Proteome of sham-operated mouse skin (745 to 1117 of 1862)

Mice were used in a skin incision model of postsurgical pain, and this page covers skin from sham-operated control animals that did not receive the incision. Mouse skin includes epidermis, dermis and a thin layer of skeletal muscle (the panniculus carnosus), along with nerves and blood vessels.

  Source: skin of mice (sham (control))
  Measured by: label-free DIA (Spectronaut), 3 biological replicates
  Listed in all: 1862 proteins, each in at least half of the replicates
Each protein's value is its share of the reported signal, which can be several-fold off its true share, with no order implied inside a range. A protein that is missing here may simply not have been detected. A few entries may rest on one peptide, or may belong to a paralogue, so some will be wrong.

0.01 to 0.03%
A0A067XG47; Putative protein-lysine deacylase ABHD14B (Abhd14b) [Q8VCR7]; Long-chain specific acyl-CoA dehydrogenase, mitochondrial (Acadl) [P51174]; Very long-chain specific acyl-CoA dehydrogenase, mitochondrial (Acadvl) [P50544]; Acetyl-CoA acetyltransferase, cytosolic (Acat2) [Q8CAY6]; Acyl-coenzyme A thioesterase 9, mitochondrial (Acot9) [Q9R0X4]; Alpha-actinin-1 (Actn1) [Q7TPR4]; Beta-centractin (Actr1b) [Q8R5C5]; Adenosine kinase (Adk) [P55264]; Proteasomal ubiquitin receptor ADRM1 (Adrm1) [Q9JKV1]; Adenylosuccinate synthetase isozyme 1 (Adss1) [P28650]; Putative adenosylhomocysteinase 3 (Ahcyl2) [Q68FL4]; Aldose reductase-related protein 2 (Akr1b8) [P45377]; Delta-1-pyrroline-5-carboxylate dehydrogenase, mitochondrial (Aldh4a1) [Q8CHT0]; Methylmalonate-semialdehyde/malonate-semialdehyde dehydrogenase [acylating], mitochondrial (Aldh6a1) [Q9EQ20]; Acidic leucine-rich nuclear phosphoprotein 32 family member E (Anp32e) [P97822]; Aminopeptidase N (Anpep) [P97449]; AP-2 complex subunit beta (Ap2b1) [Q9DBG3]; AP-2 complex subunit mu (Ap2m1) [P84091]; DNA repair nuclease/redox regulator APEX1 (Apex1) [P28352]; Adenine phosphoribosyltransferase (Aprt) [P08030]; Coatomer subunit delta (Arcn1) [Q5XJY5]; Arginase-1 (Arg1) [Q61176].
Rho GTPase-activating protein 1 (Arhgap1) [Q5FWK3]; Actin-related protein 2/3 complex subunit 1A (Arpc1a) [Q9R0Q6]; Actin-related protein 2/3 complex subunit 1B (Arpc1b) [Q9WV32]; Actin-related protein 2/3 complex subunit 2 (Arpc2) [Q9CVB6]; Actin-related protein 2/3 complex subunit 5-like protein (Arpc5l) [Q9D898]; Argininosuccinate synthase (Ass1) [P16460]; Bifunctional purine biosynthesis protein ATIC (Atic) [Q9CWJ9]; Atlastin-3 (Atl3) [Q91YH5]; V-type proton ATPase subunit d 1 (Atp6v0d1) [P51863]; V-type proton ATPase subunit E 1 (Atp6v1e1) [P50518]; V-type proton ATPase subunit F (Atp6v1f) [Q9D1K2]; Gamma-butyrobetaine dioxygenase (Bbox1) [Q924Y0]; Mitotic checkpoint protein BUB3 (Bub3) [Q9WVA3]; eIF5-mimic protein 2 (Bzw1) [Q9CQC6]; Calumenin (Calu) [O35887]; Calpain-2 catalytic subunit (Capn2) [O08529]; Calpastatin (Cast) [P51125]; Catalase (Cat) [P24270]; Carbonyl reductase [NADPH] 1 (Cbr1) [P48758]; Cell cycle and apoptosis regulator protein 2 (Ccar2) [Q8VDP4]; CD109 antigen (Cd109) [Q8R422]; Hematopoietic progenitor cell antigen CD34 (Cd34) [Q64314]; MICOS complex subunit Mic19 (Chchd3) [Q9CRB9].
Charged multivesicular body protein 4b (Chmp4b) [Q9D8B3]; Cytoskeleton-associated protein 4 (Ckap4) [Q8BMK4]; CCHC-type zinc finger nucleic acid binding protein (Cnbp) [P53996]; Collagen alpha-1(XV) chain (Col15a1) [O35206]; Collagen alpha-1(XVIII) chain (Col18a1) [P39061]; Coatomer subunit alpha (Copa) [Q8CIE6]; Coatomer subunit beta' (Copb2) [O55029]; Coatomer subunit epsilon (Cope) [O89079]; Coatomer subunit zeta-1 (Copz1) [P61924]; Coronin-1B (Coro1b) [Q9WUM3]; Copine-3 (Cpne3) [Q8BT60]; Cellular retinoic acid-binding protein 2 (Crabp2) [P22935]; Adapter molecule crk (Crk) [Q64010]; Casein kinase I isoform delta (Csnk1d) [Q9DC28]; Casein kinase II subunit beta (Csnk2b) [P67871]; Catenin delta-1 (Ctnnd1) [P30999]; Procathepsin L (Ctsl) [P06797]; Src substrate cortactin (Cttn) [Q60598]; Cytochrome b5 (Cyb5a) [P56395]; Cytochrome c1, heme protein, mitochondrial (Cyc1) [Q9D0M3]; Lanosterol 14-alpha demethylase (Cyp51a1) [Q8K0C4]; D3Z3N0; Drebrin-like protein (Dbnl) [Q62418].
DNA damage-binding protein 1 (Ddb1) [Q3U1J4]; ATP-dependent RNA helicase DDX1 (Ddx1) [Q91VR5]; ATP-dependent RNA helicase DDX19A (Ddx19a) [Q61655]; Nucleolar RNA helicase 2 (Ddx21) [Q9JIK5]; Spliceosome RNA helicase Ddx39b (Ddx39b) [Q9Z1N5]; Probable ATP-dependent RNA helicase DDX6 (Ddx6) [P54823]; 2,4-dienoyl-CoA reductase [(3E)-enoyl-CoA-producing], mitochondrial (Decr1) [Q9CQ62]; Delta(24)-sterol reductase (Dhcr24) [Q8VCH6]; Dehydrogenase/reductase SDR family member 1 (Dhrs1) [Q99L04]; DnaJ homolog subfamily A member 2 (Dnaja2) [Q9QYJ0]; Aspartyl aminopeptidase (Dnpep) [Q9Z2W0]; Dihydropyrimidinase-related protein 3 (Dpysl3) [Q62188]; D-aminoacyl-tRNA deacylase 2 (Dtd2) [Q8BHA3]; Enoyl-CoA delta isomerase 1, mitochondrial (Eci1) [P42125]; Enoyl-CoA delta isomerase 2 (Eci2) [Q9WUR2]; Extracellular matrix protein 1 (Ecm1) [Q61508]; EH domain-containing protein 3 (Ehd3) [Q9QXY6]; Eukaryotic translation initiation factor 2A (Eif2a) [Q8BJW6]; Eukaryotic translation initiation factor 2 subunit 3, X-linked (Eif2s3x) [Q9Z0N1]; Eukaryotic translation initiation factor 3 subunit B (Eif3b) [Q8JZQ9]; Eukaryotic translation initiation factor 3 subunit C (Eif3c) [Q8R1B4]; Eukaryotic translation initiation factor 3 subunit E (Eif3e) [P60229]; Eukaryotic translation initiation factor 3 subunit H (Eif3h) [Q91WK2].
Eukaryotic translation initiation factor 3 subunit I (Eif3i) [Q9QZD9]; Eukaryotic translation initiation factor 3 subunit K (Eif3k) [Q9DBZ5]; Eukaryotic translation initiation factor 3 subunit L (Eif3l) [Q8QZY1]; Eukaryotic initiation factor 4A-III (Eif4a3) [Q91VC3]; Eukaryotic translation initiation factor 4B (Eif4b) [Q8BGD9]; Eukaryotic translation initiation factor 4E (Eif4e) [P63073]; Eukaryotic translation initiation factor 4 gamma 1 (Eif4g1) [Q6NZJ6]; Elongin-B (Elob) [P62869]; Echinoderm microtubule-associated protein-like 2 (Eml2) [Q7TNG5]; Ectonucleoside triphosphate diphosphohydrolase 2 (Entpd2) [O55026]; Bifunctional glutamate/proline--tRNA ligase (Eprs1) [Q8CGC7]; Epidermal growth factor receptor kinase substrate 8-like protein 1 (Eps8l1) [Q8R5F8]; Erlin-1 (Erlin1) [Q91X78]; Endoplasmic reticulum resident protein 29 (Erp29) [P57759]; Endoplasmic reticulum resident protein 44 (Erp44) [Q9D1Q6]; Epithelial splicing regulatory protein 1 (Esrp1) [Q3US41]; RNA-binding protein EWS (Ewsr1) [Q61545]; Protein FAM83H (Fam83h) [Q148V8]; Fatty acyl-CoA reductase 2 (Far2) [Q7TNT2]; rRNA 2'-O-methyltransferase fibrillarin (Fbl) [P35550]; Farnesyl pyrophosphate synthase (Fdps) [Q920E5]; Flap endonuclease 1 (Fen1) [P39749]; Filamin-B (Flnb) [Q80X90].
Ras GTPase-activating protein-binding protein 1 (G3bp1) [P97855]; Neutral alpha-glucosidase AB (Ganab) [Q8BHN3]; Glutamine amidotransferase-like class 1 domain-containing protein 3, mitochondrial (Gatd3) [Q9D172]; Lysosomal acid glucosylceramidase (Gba1) [P17439]; 2-amino-3-ketobutyrate coenzyme A ligase, mitochondrial (Gcat) [O88986]; Glutaredoxin-3 (Glrx3) [Q9CQM9]; Glia maturation factor beta (Gmfb) [Q9CQI3]; Guanine nucleotide-binding protein G(i) subunit alpha-3 (Gnai3) [Q9DC51]; Alanine aminotransferase 1 (Gpt) [Q8QZR5]; Glutathione reductase, mitochondrial (Gsr) [P47791]; Glutathione S-transferase A4 (Gsta4) [P24472]; Glutathione S-transferase Mu 5 (Gstm5) [P48774]; Hydroxyacylglutathione hydrolase, mitochondrial (Hagh) [Q99KB8]; Beta-hexosaminidase subunit beta (Hexb) [P20060]; Heterogeneous nuclear ribonucleoprotein A1 (Hnrnpa1) [P49312]; Heterogeneous nuclear ribonucleoprotein H (Hnrnph1) [O35737]; Histidine-rich glycoprotein (Hrg) [Q9ESB3]; 3-hydroxyacyl-CoA dehydrogenase type-2 (Hsd17b10) [O08756]; Peroxisomal multifunctional enzyme type 2 (Hsd17b4) [P51660]; Heat shock 70 kDa protein 4L (Hspa4l) [P48722]; Basement membrane-specific heparan sulfate proteoglycan core protein (Hspg2) [Q05793]; Isocitrate dehydrogenase [NADP], mitochondrial (Idh2) [P54071]; Isocitrate dehydrogenase [NAD] subunit gamma 1, mitochondrial (Idh3g) [P70404].
Ig gamma-1 chain C region secreted form (Ighg1) [P01868]; Interleukin-1 receptor antagonist protein (Il1rn) [P25085]; Inositol monophosphatase 1 (Impa1) [O55023]; Inosine triphosphate pyrophosphatase (Itpa) [Q9D892]; Far upstream element-binding protein 2 (Khsrp) [Q3U0V1]; Kinesin-1 heavy chain (Kif5b) [Q61768]; Importin subunit beta-1 (Kpnb1) [P70168]; Laminin subunit beta-2 (Lamb2) [Q61292]; Laminin subunit gamma-1 (Lamc1) [P02468]; Lysosome-associated membrane glycoprotein 1 (Lamp1) [P11438]; Glutathione S-transferase LANCL1 (Lancl1) [O89112]; LIM and SH3 domain protein 1 (Lasp1) [Q61792]; Galectin-related protein (Lgalsl) [Q8VED9]; Leucine-rich repeat-containing protein 59 (Lrrc59) [Q922Q8]; U6 snRNA-associated Sm-like protein LSm3 (Lsm3) [P62311]; U6 snRNA-associated Sm-like protein LSm4 (Lsm4) [Q9QXA5]; U6 snRNA-associated Sm-like protein LSm8 (Lsm8) [Q6ZWM4]; Latexin (Lxn) [P70202]; Microtubule-associated protein 2 (Map2) [P20357]; Mitogen-activated protein kinase 1 (Mapk1) [P63085]; Mitogen-activated protein kinase 3 (Mapk3) [Q63844]; Microtubule-associated protein RP/EB family member 1 (Mapre1) [Q61166]; S-adenosylmethionine synthase isoform type-2 (Mat2a) [Q3THS6].
Glutathione S-transferase 3, mitochondrial (Mgst3) [Q9CPU4]; Mitochondrial amidoxime reducing component 2 (Mtarc2) [Q922Q1]; Mitochondrial carrier homolog 2 (Mtch2) [Q791V5]; Exosome RNA helicase MTR4 (Mtrex) [Q9CZU3]; Murinoglobulin-1 (Mug1) [P28665]; Myosin-11 (Myh11) [O08638]; Unconventional myosin-If (Myo1f) [P70248]; Myoferlin (Myof) [Q69ZN7]; Myomesin-1 (Myom1) [Q62234]; Nucleosome assembly protein 1-like 1 (Nap1l1) [P28656]; Alpha-soluble NSF attachment protein (Napa) [Q9DB05]; Asparagine--tRNA ligase, cytoplasmic (Nars1) [Q8BP47]; NADH dehydrogenase [ubiquinone] 1 alpha subcomplex subunit 10, mitochondrial (Ndufa10) [Q99LC3]; NADH dehydrogenase [ubiquinone] 1 alpha subcomplex subunit 9, mitochondrial (Ndufa9) [Q9DC69]; NADH dehydrogenase [ubiquinone] 1 beta subcomplex subunit 11, mitochondrial (Ndufb11) [O09111]; NADH dehydrogenase [ubiquinone] iron-sulfur protein 2, mitochondrial (Ndufs2) [Q91WD5]; NADH dehydrogenase [ubiquinone] iron-sulfur protein 4, mitochondrial (Ndufs4) [Q9CXZ1]; NADH dehydrogenase [ubiquinone] flavoprotein 1, mitochondrial (Ndufv1) [Q91YT0]; Neurofilament medium polypeptide (Nefm) [P08553]; Na(+)/H(+) exchange regulatory cofactor NHE-RF1 (Nherf1) [P70441]; Nidogen-1 (Nid1) [P10493]; Puromycin-sensitive aminopeptidase (Npepps) [Q11011]; N-acetylneuraminate lyase (Npl) [Q9DCJ9].
Neuroplastin (Nptn) [P97300]; NSFL1 cofactor p47 (Nsfl1c) [Q9CZ44]; Nuclear migration protein nudC (Nudc) [O35685]; ADP-sugar pyrophosphatase (Nudt5) [Q9JKX6]; Nuclear transport factor 2 (Nutf2) [P61971]; Ornithine aminotransferase, mitochondrial (Oat) [P29758]; Obg-like ATPase 1 (Ola1) [Q9CZ30]; 5-oxoprolinase (Oplah) [Q8K010]; Alpha-1-acid glycoprotein 1 (Orm1) [Q60590]; Osteoclast-stimulating factor 1 (Ostf1) [Q62422]; Polyadenylate-binding protein 2 (Pabpn1) [Q8CCS6]; Platelet-activating factor acetylhydrolase IB subunit beta (Pafah1b1) [P63005]; Protein-L-isoaspartate(D-aspartate) O-methyltransferase (Pcmt1) [P23506]; Proliferating cell nuclear antigen (Pcna) [P17918]; 28 kDa heat- and acid-stable phosphoprotein (Pdap1) [Q3UHX2]; Programmed cell death protein 4 (Pdcd4) [Q61823]; Programmed cell death protein 6 (Pdcd6) [P12815]; Programmed cell death 6-interacting protein (Pdcd6ip) [Q9WU78]; PDZ and LIM domain protein 2 (Pdlim2) [Q8R1G6]; Xaa-Pro dipeptidase (Pepd) [Q11136]; 6-phosphogluconolactonase (Pgls) [Q9CQ60]; 1-phosphatidylinositol 4,5-bisphosphate phosphodiesterase delta-1 (Plcd1) [Q8R3B1]; 1-phosphatidylinositol 4,5-bisphosphate phosphodiesterase eta-1 (Plch1) [Q4KWH5].
Plasminogen (Plg) [P20918]; Perilipin-3 (Plin3) [Q9DBG5]; Pyridoxal phosphate homeostasis protein (Plpbp) [Q9Z2Y8]; Phosphomannomutase 2 (Pmm2) [Q9Z2M7]; Periostin (Postn) [Q62009]; Serine/threonine-protein phosphatase PP1-gamma catalytic subunit (Ppp1cc) [P63087]; Serine/threonine-protein phosphatase 2A 55 kDa regulatory subunit B alpha isoform (Ppp2r2a) [Q6P1F6]; Protein phosphatase 3 catalytic subunit alpha (Ppp3ca) [P63328]; cAMP-dependent protein kinase catalytic subunit beta (Prkacb) [P68181]; Glucosidase 2 subunit beta (Prkcsh) [O08795]; Pre-mRNA-processing factor 19 (Prpf19) [Q99KP6]; Periaxin (Prx) [O55103]; Prostamide/prostaglandin F synthase (Prxl2b) [Q9DB60]; Proteasome subunit beta type-2 (Psmb2) [Q9R1P3]; Proteasome subunit beta type-7 (Psmb7) [P70195]; 26S proteasome regulatory subunit 4 (Psmc1) [P62192]; 26S proteasome regulatory subunit 6B (Psmc4) [P54775]; 26S proteasome regulatory subunit 8 (Psmc5) [P62196]; 26S proteasome non-ATPase regulatory subunit 11 (Psmd11) [Q8BG32]; 26S proteasome non-ATPase regulatory subunit 12 (Psmd12) [Q9D8W5]; 26S proteasome non-ATPase regulatory subunit 13 (Psmd13) [Q9WVJ2]; 26S proteasome non-ATPase regulatory subunit 14 (Psmd14) [O35593]; 26S proteasome non-ATPase regulatory subunit 2 (Psmd2) [Q8VDM4].
26S proteasome non-ATPase regulatory subunit 3 (Psmd3) [P14685]; 26S proteasome non-ATPase regulatory subunit 4 (Psmd4) [O35226]; Proteasome activator complex subunit 1 (Psme1) [P97371]; Proteasome activator complex subunit 2 (Psme2) [P97372]; Polypyrimidine tract-binding protein 3 (Ptbp3) [Q8BHD7]; Prostaglandin E synthase 3 (Ptges3) [Q9R0Q7]; Prostaglandin reductase 1 (Ptgr1) [Q91YR9]; Transcriptional regulator protein Pur-beta (Purb) [O35295]; Glycogen phosphorylase, brain form (Pygb) [Q8CI94]; Dihydropteridine reductase (Qdpr) [Q8BVI4]; Ras-related protein Rab-1B (Rab1b) [Q9D1G1]; Ras-related protein Rab-3D (Rab3d) [P35276]; Ras-related protein Ral-A (Rala) [P63321]; Arginine--tRNA ligase, cytoplasmic (Rars1) [Q9D0I9]; Regulator of chromosome condensation (Rcc1) [Q8VE37]; Reticulocalbin-3 (Rcn3) [Q8BH97]; Retinol dehydrogenase 11 (Rdh11) [Q9QYF1]; Retinol dehydrogenase 12 (Rdh12) [Q8BYK4]; Dolichyl-diphosphooligosaccharide--protein glycosyltransferase subunit 2 (Rpn2) [Q9DBG6]; Ras suppressor protein 1 (Rsu1) [Q01730]; RNA-splicing ligase RtcB homolog (Rtcb) [Q99LF4]; Protein S100-A11 (S100a11) [P50543]; Deoxynucleoside triphosphate triphosphohydrolase SAMHD1 (Samhd1) [Q60710].
Small COPII coat GTPase SAR1B (Sar1b) [Q9CQC9]; SAP domain-containing ribonucleoprotein (Sarnp) [Q9D1J3]; Signal peptidase complex catalytic subunit SEC11A (Sec11a) [Q9R0P6]; Vesicle-trafficking protein SEC22b (Sec22b) [O08547]; Protein transport protein Sec31A (Sec31a) [Q3UPL0]; Septin-5 (Septin5) [Q9Z2Q6]; Septin-6 (Septin6) [Q9R1T4]; Septin-7 (Septin7) [O55131]; Plasminogen activator inhibitor 2, macrophage (Serpinb2) [P12388]; Heparin cofactor 2 (Serpind1) [P49182]; Pigment epithelium-derived factor (Serpinf1) [P97298]; Splicing factor 1 (Sf1) [Q64213]; Splicing factor 3B subunit 3 (Sf3b3) [Q921M3]; Sideroflexin-3 (Sfxn3) [Q91V61]; S-phase kinase-associated protein 1 (Skp1) [Q9WTX5]; Tricarboxylate transport protein, mitochondrial (Slc25a1) [Q8JZU2]; Mitochondrial 2-oxoglutarate/malate carrier protein (Slc25a11) [Q9CR62]; Electrogenic aspartate/glutamate antiporter SLC25A12, mitochondrial (Slc25a12) [Q8BH59]; Electrogenic aspartate/glutamate antiporter SLC25A13, mitochondrial (Slc25a13) [Q9QXX4]; Band 3 anion transport protein (Slc4a1) [P04919]; U1 small nuclear ribonucleoprotein A (Snrpa) [Q62189]; Sorting nexin-1 (Snx1) [Q9WV80]; Sorting nexin-2 (Snx2) [Q9CWK8].
Sorting nexin-5 (Snx5) [Q9D8U8]; Sorting nexin-6 (Snx6) [Q6P8X1]; SPARC (Sparc) [P07214]; Signal peptidase complex subunit 2 (Spcs2) [Q9CYN2]; Cornifin-B (Sprr1b) [Q62267]; Sorcin (Sri) [Q6P069]; Serine/arginine-rich splicing factor 5 (Srsf5) [O35326]; Lupus La protein homolog (Ssb) [P32067]; Translocon-associated protein subunit delta (Ssr4) [Q62186]; Stromal interaction molecule 1 (Stim1) [P70302]; Serine-threonine kinase receptor-associated protein (Strap) [Q9Z1Z2]; Activated RNA polymerase II transcriptional coactivator p15 (Sub1) [P11031]; Succinate--CoA ligase [ADP-forming] subunit beta, mitochondrial (Sucla2) [Q9Z2I9]; Succinate--CoA ligase [ADP/GDP-forming] subunit alpha, mitochondrial (Suclg1) [Q9WUM5]; Sushi domain-containing protein 2 (Susd2) [Q9DBX3]; Threonine--tRNA ligase 1, cytoplasmic (Tars1) [Q9D0R2]; Tubulin-folding cofactor B (Tbcb) [Q9D1E6]; Thrombospondin-4 (Thbs4) [Q9Z1T2]; Talin-1 (Tln1) [P26039]; Transmembrane emp24 domain-containing protein 5 (Tmed5) [Q9CXE7]; Tropomodulin-2 (Tmod2) [Q9JKK7]; Toll-interacting protein (Tollip) [Q9QZ06]; Mitochondrial import receptor subunit TOM22 homolog (Tomm22) [Q9CPQ3].
DNA topoisomerase 2-beta (Top2b) [Q64511]; Tripeptidyl-peptidase 1 (Tpp1) [O89023]; Tubulin--tyrosine ligase-like protein 12 (Ttll12) [Q3UDE2]; Tubulin beta-3 chain (Tubb3) [Q9ERD7]; Twinfilin-2 (Twf2) [Q9Z0P5]; Thioredoxin domain-containing protein 5 (Txndc5) [Q91W90]; UDP-N-acetylhexosamine pyrophosphorylase-like protein 1 (Uap1l1) [Q3TW96]; SUMO-activating enzyme subunit 2 (Uba2) [Q9Z1F9]; Ubiquitin carboxyl-terminal hydrolase isozyme L3 (Uchl3) [Q9JKB1]; Ubiquitin carboxyl-terminal hydrolase 14 (Usp14) [Q9JMA1]; Ubiquitin carboxyl-terminal hydrolase 5 (Usp5) [P56399]; Vesicle-associated membrane protein-associated protein B (Vapb) [Q9QY76]; Valine--tRNA ligase (Vars1) [Q9Z1Q9]; Versican core protein (Vcan) [Q62059]; Non-selective voltage-gated ion channel VDAC3 (Vdac3) [Q60931]; Vacuolar protein sorting-associated protein 35 (Vps35) [Q9EQH3]; Vitronectin (Vtn) [P29788]; von Willebrand factor A domain-containing protein 5A (Vwa5a) [Q99KC8]; Xanthine dehydrogenase/oxidase (Xdh) [Q00519]; Synaptobrevin homolog YKT6 (Ykt6) [Q9CQW1].

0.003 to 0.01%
Acetoacetyl-CoA synthetase (Aacs) [Q9D2R0]; Long-chain-fatty-acid--CoA ligase 5 (Acsl5) [Q8JZR0]; Apoptosis inhibitor 5 (Api5) [O35841]; Beta-2-microglobulin (B2m) [P01887]; Biliverdin reductase A (Blvra) [Q9CY64]; Caveolae-associated protein 2 (Cavin2) [Q63918]; Chromobox protein homolog 3 (Cbx3) [P23198]; CD44 antigen (Cd44) [P15379]; Hsp90 co-chaperone Cdc37 (Cdc37) [Q61081]; Coatomer subunit beta (Copb1) [Q9JIF7]; Casein kinase II subunit alpha (Csnk2a1) [Q60737].
Pro-cathepsin H (Ctsh) [P49935]; Cathepsin Z (Ctsz) [Q9WUU7]; Protein DEK (Dek) [Q7TNV0]; Dynamin-2 (Dnm2) [P39054]; Dipeptidase 1 (Dpep1) [P31428]; Cytoplasmic dynein 1 light intermediate chain 1 (Dync1li1) [Q8R1Q8]; EH domain-containing protein 1 (Ehd1) [Q9WVK4]; Eukaryotic translation initiation factor 2 subunit 2 (Eif2s2) [Q99L45]; Eukaryotic translation initiation factor 3 subunit D (Eif3d) [O70194]; Elongin-C (Eloc) [P83940]; Epidermal growth factor receptor kinase substrate 8-like protein 2 (Eps8l2) [Q99K30].
Guanine deaminase (Gda) [Q9R111]; Eukaryotic peptide chain release factor GTP-binding subunit ERF3A (Gspt1) [Q8R050]; Haloacid dehalogenase-like hydrolase domain-containing protein 2 (Hdhd2) [Q3UGR5]; 3-hydroxyisobutyrate dehydrogenase, mitochondrial (Hibadh) [Q99L13]; 3-keto-steroid reductase/17-beta-hydroxysteroid dehydrogenase 7 (Hsd17b7) [O88736]; Inosine-5'-monophosphate dehydrogenase 2 (Impdh2) [P24547]; Isochorismatase domain-containing protein 1 (Isoc1) [Q91V64]; Kynurenine--oxoglutarate transaminase 1 (Kyat1) [Q8BTY1]; Major facilitator superfamily domain-containing protein 10 (Mfsd10) [Q9D2V8]; Mitochondrial pyruvate carrier 2 (Mpc2) [Q9D023]; Myeloid-derived growth factor (Mydgf) [Q9CPT4].
Alpha-N-acetylgalactosaminidase (Naga) [Q9QWR8]; NADH dehydrogenase [ubiquinone] iron-sulfur protein 3, mitochondrial (Ndufs3) [Q9DCT2]; Omega-amidase NIT2 (Nit2) [Q9JHW2]; Nucleolar protein 58 (Nop58) [Q6DFW4]; Nardilysin (Nrdc) [Q8BHG1]; RNA cytosine C(5)-methyltransferase NSUN2 (Nsun2) [Q1HFZ0]; Bifunctional phosphoribosylaminoimidazole carboxylase/phosphoribosylaminoimidazole succinocarboxamide synthetase (Paics) [Q9DCL9]; Protein disulfide-isomerase A4 (Pdia4) [P08003]; 26S proteasome non-ATPase regulatory subunit 6 (Psmd6) [Q99JI4]; Ras-related protein Rab-8A (Rab8a) [P55258]; RNA-binding protein with serine-rich domain 1 (Rnps1) [Q99M28].
Ras-related protein R-Ras2 (Rras2) [P62071]; Ribosomal L1 domain-containing protein 1 (Rsl1d1) [Q8BVY0]; RuvB-like 2 (Ruvbl2) [Q9WTM5]; Sphingosine-1-phosphate lyase 1 (Sgpl1) [Q8R0X7]; Long-chain fatty acid transport protein 4 (Slc27a4) [Q91VE0]; U1 small nuclear ribonucleoprotein 70 kDa (Snrnp70) [Q62376]; Translin (Tsn) [Q62348]; Splicing factor U2AF 65 kDa subunit (U2af2) [P26369]; NEDD8-conjugating enzyme Ubc12 (Ube2m) [P61082]; Vacuolar protein sorting-associated protein 4B (Vps4b) [P46467].